## Cfap54, Cilia- and flagella-associated protein 54, Mus musculus

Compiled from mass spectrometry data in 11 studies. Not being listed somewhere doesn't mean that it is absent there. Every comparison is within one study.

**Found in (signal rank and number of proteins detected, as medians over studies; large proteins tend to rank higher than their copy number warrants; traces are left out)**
cortical GFP-negative cells	#620 of 4700 (1 study)
sperm	#2700 of 4600 (2 studies, 2500 to 2800)
round spermatids	#3800 of 7000 (1 study)

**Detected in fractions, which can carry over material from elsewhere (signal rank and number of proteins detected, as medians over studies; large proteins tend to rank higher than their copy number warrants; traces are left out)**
striatum, synaptic membranes	#320 of 3000 (1 study)

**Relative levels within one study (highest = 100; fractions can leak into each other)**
liver 100, brain 16, kidney 13
dorsal spinal cord 100, dorsal root ganglion 14

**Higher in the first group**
mouse NIH-3T3 fibroblasts | valinomycin vs vehicle | quantified only in Valinomycin (n=3)

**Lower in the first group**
sorted male germ cells from mouse testis | round spermatids vs late diplotene spermatocytes | 1.7× (n=3)

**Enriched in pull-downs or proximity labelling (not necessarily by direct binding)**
biotin-phenol proximity-labeled streptavidin pull-downs from AAV-infected primary mouse cortical neurons | APEX2-CDK3 proximity labeling vs control AAV | 5.2× (n=3)

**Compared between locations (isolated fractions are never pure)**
Mus musculus | isolated brain endothelial cells vs full brain tissue | 1.9× lower (n=4)
Mus musculus | GFP-positive interneurons vs GFP-negative cells, both from sham mice | 2× higher (n=6)
Mus musculus | GFP-positive interneurons vs GFP-negative cells, both sham | 1.7× lower (n=6)
Mus musculus | dorsal spinal cord vs dorsal root ganglia | 7× higher (n=6)
Mus musculus | liver vs brain | 6.2× higher (n=2)